Title: Rattus norvegicus Phosphatidylserine lipase ABHD16A (Abhd16a) [Q6MG55]

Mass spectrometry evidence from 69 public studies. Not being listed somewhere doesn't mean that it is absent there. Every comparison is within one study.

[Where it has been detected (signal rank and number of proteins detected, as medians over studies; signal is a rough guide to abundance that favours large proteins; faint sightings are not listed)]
blood [no. 280 of 1400 (1 study)]
biotube graft [no. 450 of 1600 (1 study)]
cerebellum molecular layer [no. 840 of 5100 (1 study)]
neurointermediate lobe of pituitary [no. 1300 of 7400 (2 studies, 1000 to 1600)]
prostate [no. 1000 of 3900 (1 study)]
cerebellar white matter [no. 1300 of 4900 (1 study)]
heart [no. 1300 of 4500 (6 studies, 1000 to 2900)]
glomerulus [no. 1500 of 6200 (1 study)]
INS-1E cells [no. 2000 of 10000 (1 study)]
left ventricle [no. 1500 of 5400 (1 study)]
spinal cord [no. 1500 of 5500 (4 studies, 1300 to 2300)]
frontal cortex [no. 1600 of 5800 (2 studies, 1100 to 2000)]
kidney tubules [no. 1700 of 5900 (1 study)]
medial amygdala [no. 1500 of 4500 (1 study)]
NR8383 macrophages [no. 790 of 1300 (1 study)]
R28 cells [no. 1400 of 4200 (1 study)]
trigeminal ganglion [no. 1600 of 4800 (1 study)]
spermatocytes [no. 1600 of 4300 (1 study)]
spermatids [no. 1600 of 4200 (1 study)]
right ventricle [no. 1800 of 5300 (1 study)]
heart left ventricle [no. 1500 of 3300 (4 studies, 1100 to 1900)]
lateral septum [no. 1600 of 3800 (1 study)]
NR8383 cells [no. 1600 of 3700 (2 studies, 780 to 2500)]
hippocampus [no. 2000 of 5200 (6 studies, 1500 to 3000)]
brain [no. 1600 of 3400 (6 studies, 1400 to 1900)]
INS-1 832/13 cells [no. 1600 of 3200 (1 study)]
lung [no. 2400 of 7600 (2 studies, 1700 to 3200)]
Sertoli cells [no. 1900 of 4400 (1 study)]
left atrium [no. 2100 of 5600 (1 study)]
heart ventricle [no. 1300 of 2100 (1 study)]
medial prefrontal cortex [no. 1900 of 4500 (1 study)]
submandibular gland [no. 2000 of 4700 (1 study)]
right atrium [no. 2200 of 5700 (1 study)]
cultured neuronal cells [no. 2400 of 6300 (1 study)]
neocortex [no. 1700 of 3300 (1 study)]
cardiomyocyte-neuron co-culture [no. 1500 of 2500 (1 study)]
cardiomyocytes [no. 2200 of 5500 (1 study)]
kidney [no. 2400 of 6200 (4 studies, 1600 to 2600)]
atrial cardiomyocytes [no. 2200 of 4400 (1 study)]
astrocytes [no. 2100 of 3700 (1 study)]
INS-1 cells [no. 2500 of 5000 (1 study)]
liver [no. 2400 of 4300 (4 studies, 1400 to 3500)]
testis [no. 2000 of 2900 (3 studies, 1600 to 2500)]
PC12 cells [no. 2300 of 3600 (1 study)]
oligodendrocyte precursor cells [no. 2400 of 3400 (1 study)]
primitive heart tube [no. 3400 of 7100 (1 study)]
bone marrow mesenchymal stromal cells [no. 3500 of 7300 (1 study)]
cortical neurons [no. 2900 of 4700 (1 study)]
heart primordium [no. 4200 of 7200 (1 study)]

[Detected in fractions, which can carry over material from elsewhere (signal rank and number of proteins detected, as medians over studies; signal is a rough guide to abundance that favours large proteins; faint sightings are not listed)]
hippocampus, synaptosomes [no. 71 of 1800 (1 study)]
INS-1E cells, membranes [no. 930 of 9300 (1 study)]
brain, synaptic vesicles [no. 600 of 3200 (1 study)]
L6 myoblasts, membranes [no. 1100 of 6200 (1 study)]
right ventricle, mitochondria [no. 710 of 2500 (1 study)]
frontal cortex, synaptosomes [no. 1800 of 6700 (1 study)]

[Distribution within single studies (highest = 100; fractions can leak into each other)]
left ventricle 100, right ventricle 64, left atrium 49, right atrium 44
fractions of INS-1E cells: membranes 100, whole 38, nucleus 20

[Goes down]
membrane-enriched fraction of rat L6 myoblast cell line differentiated into myotubes | 7-day myotubes vs undifferentiated myoblasts | 1.3x (n=3)

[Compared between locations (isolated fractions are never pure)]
Rattus norvegicus brain | synaptic vesicle fraction vs synaptosome fraction | 1.5x lower (n=3)
Rattus norvegicus INS-1E cells | membrane fraction vs total lysate | 2.1x higher (n=3)
Rattus norvegicus INS-1E cells | nucleus vs total lysate | 1.9x lower (n=3)
heart tissue of rats | left atrium vs left ventricle | 2x lower (n=3)
Rattus norvegicus | lung vs kidney | 1.6x lower (n=4)
Rattus norvegicus | leg muscle vs kidney | 1.5x lower (n=4)